Chlorocebus sabaeus MED20 Mediator of RNA polymerase II transcription subunit 20

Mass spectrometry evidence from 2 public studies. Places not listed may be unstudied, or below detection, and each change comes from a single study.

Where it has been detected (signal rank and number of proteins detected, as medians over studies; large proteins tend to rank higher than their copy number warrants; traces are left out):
Vero E6 cells [no. 2200 of 4000 (1 study)]
Vero E6 cells (Chlorocebus sabaeus with Severe acute respiratory syndrome coronavirus 2) [no. 2800 of 4300 (1 study)]
COS-7 cells [no. 5500 of 7900 (1 study)]